**Phosphorylation sites in palbociclib-resistant versus sensitive oestrogen-deprived MCF7 breast cancer cells**

Long-term oestrogen-deprived (LTED) MCF7 cells model breast cancer that has escaped aromatase-inhibitor therapy. Palbociclib blocks the cell-cycle kinases CDK4 and CDK6. A resistant derivative was made by growing LTED cells in 1 µM palbociclib for months, and was compared with the parental LTED cells after the drug had been withdrawn for 48 h.

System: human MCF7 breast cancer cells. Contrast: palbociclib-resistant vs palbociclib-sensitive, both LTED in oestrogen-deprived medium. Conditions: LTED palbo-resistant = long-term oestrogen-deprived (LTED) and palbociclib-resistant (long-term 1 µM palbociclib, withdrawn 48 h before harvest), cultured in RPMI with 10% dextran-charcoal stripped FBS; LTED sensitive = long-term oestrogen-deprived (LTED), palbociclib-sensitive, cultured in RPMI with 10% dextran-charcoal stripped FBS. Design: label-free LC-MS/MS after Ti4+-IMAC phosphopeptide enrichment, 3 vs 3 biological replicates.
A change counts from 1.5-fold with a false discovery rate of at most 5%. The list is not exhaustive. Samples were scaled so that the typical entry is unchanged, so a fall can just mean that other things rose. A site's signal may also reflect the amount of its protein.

Of 7496 phosphorylation sites tested, 16 were higher and 1 lower in “LTED palbo-resistant” than in “LTED sensitive”.

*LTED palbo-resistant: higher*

| Symbol | Site | Accession | Protein | Factor |
| --- | --- | --- | --- | --- |
| CAMK2D | T337 | Q13557 | Calcium/calmodulin-dependent protein kinase type II subunit delta | 17× |
| CAMK2D | T287 | Q13557 | Calcium/calmodulin-dependent protein kinase type II subunit delta | 9.7× |
| PHF3 | S1898 | Q92576 | PHD finger protein 3 | 7.4× |
| KLC3 | S173 | Q6P597 | Kinesin light chain 3 | 5.6× |
| PREX1 | S436 | Q8TCU6 | Phosphatidylinositol 3,4,5-trisphosphate-dependent Rac exchanger 1 protein | 5.4× |
| EPRS1 | S747 | P07814 | Bifunctional glutamate/proline--tRNA ligase | 5.2× |
| DBNL | T291 | Q9UJU6 | Drebrin-like protein | 5× |
| PAWR | S231 | Q96IZ0 | PRKC apoptosis WT1 regulator protein | 4.6× |
| CLK1 | S140 | P49759 | Dual specificity protein kinase CLK1 | 4.4× |
| MAPT | S673 | P10636 | Microtubule-associated protein tau | 4.2× |
| NELFE | S165 | P18615 | Negative elongation factor E | 4.1× |
| PFKL | S775 | P17858 | ATP-dependent 6-phosphofructokinase, liver type | 4× |
| NPDC1 | S229 | Q9NQX5 | Neural proliferation differentiation and control protein 1 | 3.8× |
| PSMD11 | S14 | O00231 | 26S proteasome non-ATPase regulatory subunit 11 | 3.8× |
| ZCCHC17 | S114 | Q9NP64 | Zinc finger CCHC domain-containing protein 17 | 3.5× |
| REPS2 | S254 | Q8NFH8 | RalBP1-associated Eps domain-containing protein 2 | 3× |

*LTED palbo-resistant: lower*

| Symbol | Site | Protein id | Protein | Factor |
| --- | --- | --- | --- | --- |
| BICD2 | T573 | Q8TD16 | Protein bicaudal D homolog 2 | 4× |

The largest increases are at two CAMK2D sites, including T287, the autophosphorylation that makes the kinase active without calcium. Without protein-level correction, this could reflect more CAMK2D protein as well as more phosphorylation. The resistant cells are a single derivative selected over months, so some differences may come from adaptation to long culture rather than from resistance itself.